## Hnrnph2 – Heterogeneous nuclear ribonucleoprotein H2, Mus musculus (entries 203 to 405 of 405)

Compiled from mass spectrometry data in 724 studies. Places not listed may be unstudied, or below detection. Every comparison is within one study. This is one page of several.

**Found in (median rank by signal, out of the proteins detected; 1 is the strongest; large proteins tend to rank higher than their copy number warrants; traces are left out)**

  prostate [no. 1300 of 3100 (2 studies, 1200 to 1400)]
  reprogrammed hepatocytes [no. 1400 of 3800 (1 study)]
  lung tumor [no. 1700 of 5000 (2 studies, 1600 to 1700)]
  brown adipose tissue [no. 1600 of 4600 (7 studies, 700 to 2700)]
  RIL-175 cells [no. 1000 of 1900 (1 study)]
  Y1 cells [no. 1400 of 3400 (1 study)]
  forepaw [no. 1400 of 3500 (1 study)]
  monocytic MDSCs [no. 1000 of 1900 (1 study)]
  ML-1 cells [no. 2000 of 7000 (1 study)]
  subcutaneous white adipose tissue [no. 2000 of 7100 (2 studies, 1100 to 2900)]
  left ventricle [no. 1600 of 4800 (5 studies, 830 to 2100)]
  bone marrow-derived dendritic cells [no. 1300 of 2900 (2 studies, 860 to 1700)]
  alveolar macrophages [no. 1500 of 4000 (1 study)]
  cortical cultures (Mus musculus with Human alphaherpesvirus 1) [no. 1500 of 4100 (1 study)]
  cortico-hippocampal neurons [no. 1500 of 3800 (1 study)]
  TtT/GF cells [no. 1100 of 2000 (1 study)]
  prefrontal cortex [no. 1800 of 5600 (4 studies, 1100 to 3400)]
  gastric epithelial cells [no. 1600 of 4400 (1 study)]
  embryonic stem cells [no. 1700 of 5000 (25 studies, middle half 1500 to 2300)]
  MutuDC cells [no. 2000 of 6400 (1 study)]
  femur [no. 1500 of 3700 (2 studies, 680 to 2400)]
  cultured hippocampal neurons [no. 1700 of 4400 (1 study)]
  pancreatic ductal adenocarcinoma xenograft (Homo sapiens with Mus musculus) [no. 1300 of 2800 (1 study)]
  cochlea [no. 970 of 1500 (1 study)]
  T cells [no. 2000 of 6100 (3 studies, 1200 to 2700)]
  aortic arch [no. 1000 of 1700 (1 study)]
  preMegE bone marrow progenitors [no. 1700 of 4200 (1 study)]
  preCFU-E bone marrow progenitors [no. 1700 of 4400 (1 study)]
  Hepa 1-6 cells [no. 2000 of 6100 (2 studies, 1600 to 2400)]
  colon epithelial cells [no. 1800 of 4700 (5 studies, 1200 to 3800)]
  lymph node T cells [no. 2200 of 7000 (1 study)]
  bEnd.3 cells [no. 1900 of 5300 (2 studies, 1800 to 2000)]
  tail tendon [no. 1300 of 2300 (1 study)]
  EpH4 cells [no. 1100 of 1800 (1 study)]
  cecal submucosal edema [no. 1200 of 2100 (1 study)]
  muscle-tendon junction [no. 1600 of 3400 (1 study)]
  cortical cultures [no. 1700 of 4200 (1 study)]
  spermatocytes [no. 2200 of 7000 (1 study)]
  spinal cord neural stem cells [no. 2000 of 5400 (1 study)]
  splenic CD4+ T cells [no. 1100 of 1700 (1 study)]
  GT1-7 cells [no. 1600 of 3700 (1 study)]
  epididymal white adipose tissue [no. 1900 of 4800 (5 studies, 560 to 2900)]
  neural stem cells [no. 1700 of 4000 (3 studies, 800 to 2300)]
  lung tumor-derived cells [no. 1200 of 2000 (1 study)]
  MPC3 cells [no. 1400 of 2500 (1 study)]
  gastruloids [no. 1900 of 5000 (1 study)]
  lymph node fibroblastic reticular cells [no. 1500 of 2800 (1 study)]
  blood basophils [no. 1700 of 3700 (1 study)]
  heart [no. 1800 of 4200 (23 studies, middle half 1400 to 2300)]
  small intestine epithelium [no. 1800 of 4200 (2 studies, 750 to 2900)]
  jejunum [no. 2100 of 5400 (3 studies, 1400 to 2500)]
  synovial fluid cells [no. 1600 of 3100 (1 study)]
  submandibular gland [no. 1800 of 3900 (1 study)]
  fetal liver HSPCs [no. 1800 of 3800 (1 study)]
  Ba/F3 cells [no. 2000 of 4900 (3 studies, 1300 to 2100)]
  forearm bone [no. 2300 of 6400 (1 study)]
  T-cell blasts [no. 1900 of 4100 (1 study)]
  spinal cord [no. 1700 of 3300 (3 studies, 490 to 2000)]
  hippocampal slice culture [no. 1200 of 1800 (1 study)]
  activated T cells [no. 1400 of 2300 (1 study)]
  liver sinusoidal endothelial cells [no. 2400 of 6500 (1 study)]
  blastocyst [no. 2000 of 4400 (3 studies, 1700 to 3500)]
  LM3 cells [no. 2300 of 5800 (1 study)]
  Hoxb8-FL cells [no. 1600 of 2600 (1 study)]
  reticulocytes [no. 1300 of 1900 (1 study)]
  skin fibroblasts [no. 2200 of 5400 (1 study)]
  pelvis [no. 2400 of 6100 (1 study)]
  sperm [no. 2000 of 4200 (3 studies, 1700 to 2800)]
  peritoneal mast cells [no. 2100 of 4700 (1 study)]
  LLC cells [no. 2300 of 5500 (1 study)]
  Th2 cells [no. 2600 of 7200 (2 studies, 440 to 4800)]
  rectus femoris muscle [no. 1600 of 2700 (1 study)]
  MEF cells [no. 2200 of 5100 (1 study)]
  back skin [no. 1900 of 3600 (1 study)]
  skin [no. 1600 of 2600 (4 studies, 470 to 1800)]
  N9 microglia [no. 2500 of 6300 (1 study)]
  aorta [no. 2000 of 4000 (2 studies, 1900 to 2100)]
  medial prefrontal cortex [no. 1600 of 2400 (1 study)]
  skeletal muscle [no. 2000 of 3700 (9 studies, middle half 1600 to 2200)]
  peritoneal exudate cells [no. 2300 of 4700 (1 study)]
  pluripotent stem cells [no. 2800 of 7000 (1 study)]
  marginal zone B cells [no. 2400 of 4900 (1 study)]
  splenic marginal zone B cells [no. 2400 of 4900 (1 study)]
  inhibitory forebrain neurons [no. 2100 of 3800 (1 study)]
  heart infarct border zone [no. 1800 of 2900 (1 study)]
  Pfa1 embryonic fibroblasts [no. 1800 of 2800 (1 study)]
  NSC-34 cells [no. 2800 of 6300 (1 study)]
  gastrocnemius muscle [no. 2400 of 4100 (3 studies, 1400 to 2400)]
  round spermatids [no. 3300 of 6100 (2 studies, 2700 to 3900)]
  MH22a cells [no. 3400 of 6300 (1 study)]
  BMA3.1A7 cells [no. 3200 of 5500 (1 study)]
  calvaria [no. 3000 of 4600 (1 study)]
  nucleus pulposus [no. 2900 of 4300 (1 study)]
  colon epithelium (Mus musculus with Citrobacter rodentium) [no. 4000 of 6300 (1 study)]
  B16 cells [no. 3800 of 5600 (1 study)]
  B16-F10 cells [no. 4500 of 7400 (1 study)]

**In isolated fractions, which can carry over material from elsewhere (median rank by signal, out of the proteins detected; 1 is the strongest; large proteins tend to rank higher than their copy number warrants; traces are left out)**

  brain, nucleus [no. 31 of 1600 (2 studies, 26 to 36)]
  liver, nucleus [no. 54 of 2800 (1 study)]
  brain, pericentric heterochromatin [no. 98 of 2800 (1 study)]
  iKras PDAC cells, RNA-bound proteins (OOPS interface) [no. 100 of 2200 (1 study)]
  liver, pericentric heterochromatin [no. 150 of 2100 (1 study)]
  C2C12 cells, nucleus [no. 250 of 5800 (1 study)]
  forebrain excitatory neurons, nucleus [no. 270 of 2100 (1 study)]
  mesothelial cells, membranes [no. 530 of 6000 (1 study)]
  liver, extracellular matrix [no. 370 of 2800 (1 study)]
  cortical neuron soma, soma [no. 550 of 5800 (1 study)]
  pancreas, soluble fraction [no. 480 of 4000 (1 study)]
  induced regulatory T cells, cell surface [no. 370 of 2400 (1 study)]
  kidney, nuclear extract [no. 660 of 7200 (1 study)]
  GT1-7 cells, mitochondria [no. 480 of 3400 (1 study)]
  early differentiated embryonic stem cells, chromatin [no. 580 of 4200 (1 study)]
  RAW264.7 cells, phagosomes [no. 470 of 2800 (1 study)]
  pluripotent stem cells, chromatin [no. 680 of 5600 (1 study)]
  brain microvessels, microvascular fragments [no. 890 of 9100 (1 study)]
  bone marrow, cytoplasm [no. 850 of 7300 (1 study)]
  bone marrow, membranes [no. 920 of 8500 (1 study)]
  gonadal white adipocytes, culture medium [no. 860 of 6900 (1 study)]
  small intestinal epithelial cells, membranes [no. 900 of 6400 (1 study)]
  liver, nuclear extract [no. 940 of 6500 (1 study)]
  bone marrow neutrophils, neutrophil extracellular traps [no. 820 of 4600 (1 study)]
  hippocampus, synaptic membranes [no. 660 of 2900 (1 study)]
  lung, nuclear extract [no. 1100 of 7400 (1 study)]
  embryonic stem cells, chromatin [no. 740 of 3400 (4 studies, 190 to 1100)]
  embryonic stem cells, nucleus [no. 960 of 5400 (2 studies, 840 to 1100)]
  C2C12 cells, cytoplasm [no. 1100 of 6900 (1 study)]
  brain, synaptoneurosomes [no. 860 of 4300 (1 study)]
  cerebral cortex, synaptoneurosomes [no. 1300 of 8600 (1 study)]
  retina, membranes [no. 900 of 4200 (1 study)]
  spinal cord, insoluble fraction [no. 890 of 3800 (1 study)]
  prefrontal cortex, synaptic membranes [no. 840 of 3100 (1 study)]
  retina outer nuclear layer, outer nuclear layer [no. 860 of 3200 (1 study)]
  cerebellum, synaptic membranes [no. 850 of 3000 (1 study)]
  epiblast stem cells, chromatin [no. 990 of 4000 (1 study)]
  liver, membranes [no. 930 of 3500 (1 study)]
  heart left ventricle, soluble fraction [no. 1200 of 5500 (1 study)]
  embryonic stem cells, nuclear extract [no. 1100 of 3800 (1 study)]
  bone marrow neutrophils, neutrophil extracellular traps (Mus musculus with SFTS virus) [no. 1200 of 4200 (1 study)]
  cerebral cortex, cytosol [no. 1700 of 8200 (1 study)]
  hippocampus, cytosol [no. 1800 of 7800 (1 study)]
  striatum, synaptosomes [no. 2000 of 7800 (1 study)]

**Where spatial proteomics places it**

  nucleus [liver, RAW264.7 cells]
  nucleus, non-chromatin [E14TG2a cells]

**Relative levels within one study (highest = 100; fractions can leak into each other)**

  spleen 100, thymus 67, lung 42
  brain nucleus 100, liver nucleus 62, brain pericentric heterochromatin 33, liver pericentric heterochromatin 20
  microglia 100, cultured microglia 45, BV-2 cells 29
  brain 100, lung 79, spleen 77, kidney 70, down to liver 29
  dorsal root ganglion 100, dorsal spinal cord 88, paw skin 71, sciatic nerve 44
  fractions of neural stem cells: nucleus 100, whole 35, cytosol 27
  cone photoreceptors 100, rod photoreceptors 84, retina 27

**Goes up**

  aorta segments of adult male Apoe-/- mice | angiotensin II infusion vs saline | 2× (n=48)
  whole aorta of Srf-floxed mice treated with tamoxifen | smooth muscle Srf knockout vs Cre-negative control | 1.7× (n=6)
  blastocysts from C57BL/6J female x PWK/PhJ male mice, cultured in vitro from 8-cell embryos vs full-grown oocytes of C57BL/6J female mice | blastocyst vs full-grown oocyte | quantified only in Blastocyst (n=2)
  decellularized extracellular matrix of colon from mice | DSS colitis day 10 vs healthy | 1.6× (n=5)
  mouse E14Tg2a embryonic stem cells | serum/LIF steady state vs 2iL ground state | 2.1× (n=3)
  mouse embryonic stem cell-derived gastruloids | 72 h vs 0 h | 1.9× (n=3)
  hearts of mice | AAV wild-type Rbm20 vs PBS, in wild-type mice | 1.3× (n=4)
  kidney of adult mice | unilateral ureteral obstruction vs sham operation | 2.8× (n=5)
  cultured primary mouse mast cells | IgE and IL-4 vs untreated | 1.6× (n=4)
  cultured primary mouse mast cells | IgE and IL-33 vs untreated | 1.8× (n=4)
  cultured primary mouse mast cells | IL-4 and IL-33 vs untreated | 1.8× (n=4)
  cultured primary mouse mast cells | IgE, IL-4 and IL-33 vs untreated | 1.7× (n=4)
  mouse embryonic fibroblast (MEF) cells | osmotic stress (sucrose 450 mosm/L, 24 h) vs control medium, both Bpgm knockdown | 1.6× (n=5)
  right ventricle of mice | Pkp2 conditional knockout vs control | 1.4× (n=5)
  sorted male germ cells from mouse testis | round spermatids vs late diplotene spermatocytes | 2.6× (n=3)
  testes of adult mice | Mov10l1 conditional knockout vs littermate control | 2.1× (n=5)

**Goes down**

  primary B cells from mouse lymph nodes, activated in culture | LPS + IL-4 stimulation vs naive | 3× (n=3)
  primary B cells from mouse lymph nodes | activated vs naive | 2.9× (n=3)
  CD19+ B cells sorted from lymph nodes of adult C57BL/6 mice | LPS and IL-4 (24 h) vs naive | 2.6× (n=3)
  B cells purified from lymph nodes of adult C57BL/6 mice | anti-CD40 (40 h) vs naive | 2.2× (n=3)
  B cells purified from lymph nodes of adult C57BL/6 mice | anti-CD40 + IL-4 (40 h) vs naive | 3.5× (n=3)
  B cells purified from lymph nodes of adult C57BL/6 mice | anti-IgM (40 h) vs naive | 2.7× (n=3)
  B cells purified from lymph nodes of adult C57BL/6 mice | anti-IgM + anti-CD40 (40 h) vs naive | 2.6× (n=3); this study has 2 more such comparisons
  EpCAM+ colonic epithelial cells sorted from distal colon of C57BL/6 mice | wild-type C. rodentium-attached cells (6 dpi) vs uninfected | 2.2× (n=3)
  EpCAM+ colonic epithelial cells sorted from distal colon of C57BL/6 mice | CRM12 C. rodentium-attached cells (6 dpi) vs uninfected | 2.4× (n=3)
  EpCAM+ colonic epithelial cells sorted from distal colon of C57BL/6 mice | C. rodentium-attached vs non-attached cells, CRM12 infection at 6 dpi | 1.4× (n=3)
  female 1.8 XX mouse embryonic stem cells | XO vs XX wild type | 1.6× (n=6)
  chromatin purified by SPACE from 46C mouse embryonic stem cells | 2i + LIF medium vs serum + LIF medium | 1.9× (n=2)
  immortalized mouse macrophages (wild type) | LPS (6 h) vs untreated | 1.9× (n=3)
  immortalized mouse macrophages with CRISPR MARCKS knockout | LPS (6 h) vs untreated, in MARCKS knockout cells | 1.9× (n=3)
  immortalized mouse macrophages with CRISPR MARCKS knockout | LPS (24 h) vs untreated, in MARCKS knockout cells | 2.2× (n=3)
  mouse prostate cancer MPC3 cells | RNF185 shRNA knockdown vs empty pLKO vector control | 1.5× (n=3)
  oocytes isolated from mouse ovaries | postnatal day 5 vs day 2 | 1.8× (n=6)
  oocytes isolated from mouse ovaries | postnatal day 10 vs day 5 | 1.5× (n=6)
  oocytes isolated from mouse ovaries | postnatal day 15 vs day 10 | 1.9× (n=6)
  sorted male germ cells from mouse testis | early diplotene vs late pachytene spermatocytes | 2.9× (n=3)
  flow-sorted splenic CD4+ T cells from Plasmodium chabaudi-infected mice at day 6 of infection | activated (CD11a-positive) vs control (CD11a-negative) CD4+ T cells, in wild-type mice | 1.7× (n=3)
  flow-sorted splenic CD4+ T cells from Plasmodium chabaudi-infected mice at day 6 of infection | activated (CD11a-positive) vs control (CD11a-negative) CD4+ T cells, in P2rx7 knockout mice | 1.7× (n=3)

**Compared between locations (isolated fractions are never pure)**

  Mus musculus | brain capillary fraction vs whole brain lysate | 2.2× higher (n=4)
  Mus musculus | isolated brain endothelial cells vs full brain tissue | 2.8× higher (n=4)
  Mus musculus | kidney vs brain | 1.6× lower (n=2)
  Mus musculus nuclear extract | kidney vs liver, ZT4 | 1.6× higher (n=3)
  Mus musculus | liver vs brain | 1.4× lower (n=2)
  Mus musculus | lung vs kidney | quantified only in lung (n=3)
  mouse neural stem cells | nucleus vs whole cell input | 2.8× higher (n=4)
  mouse neural stem cells | nucleus vs cytosol | 3.4× higher (n=4)
  Mus musculus | outer nuclear layer vs photoreceptor segments, in control mice | 5.7× higher (n=6)
  Mus musculus | epithelial cell-enriched fraction vs whole jejunum tissue | 1.7× higher (n=9)
  Mus musculus T-cell blasts | TIS vs parental cell lysate | quantified only in CD4 T cells (n=3)
  Mus musculus T-cell blasts | TIS vs parental cell lysate | quantified only in CD8 T cells (n=3)
  soleus muscle of mice, dissected into parts | tendon vs central muscle | 1.9× higher (n=4)
  Mus musculus | thymus vs spleen | 1.6× lower (n=3)

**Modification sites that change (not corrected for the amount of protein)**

  S4 phosphorylation (P70333): ULK1/ULK2 double knockout mouse embryonic fibroblasts | human ULK1 re-expression vs vector control, both starved in HBSS | 14× higher (n=5)
  S90 phosphorylation (P70333): hippocampus of adult male C57BL/6N mice | pilocarpine-induced status epilepticus vs mock treatment, both 24 h after, diazepam given to both | 1.9× higher (n=4)